Title: Prefoldin chaperone subunit family protein (At5g27330), Arabidopsis thaliana

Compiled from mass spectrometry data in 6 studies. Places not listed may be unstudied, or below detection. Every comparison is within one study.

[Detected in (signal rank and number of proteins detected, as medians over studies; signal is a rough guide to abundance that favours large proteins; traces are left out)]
- embryo | #1200 of 1900 (1 study)
- mature pollen | #2300 of 3700 (1 study)
- whole plant | #4300 of 10000 (1 study)
- cell suspension culture | #3200 of 4800 (1 study)

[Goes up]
- phosphate vs phosphate-starved [Arabidopsis thaliana suspension cell cultures]: 5x (n=4)
- phosphite vs phosphate-starved [Arabidopsis thaliana suspension cell cultures]: 3.8x (n=4)
- ciaf1-1 mutant vs wild type Col-0 [leaves of mature rosette of Arabidopsis thaliana]: 1.4x (n=2)

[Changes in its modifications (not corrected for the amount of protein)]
- S36 and/or S39 and/or S40 phosphorylation (AT5G27330): phosphate vs phosphate-starved [Arabidopsis thaliana suspension cell cultures]: 4.9x higher (n=4)
- S36 and/or S39 and/or S40 phosphorylation (AT5G27330): phosphate vs phosphite [Arabidopsis thaliana suspension cell cultures]: 7.8x higher (n=3)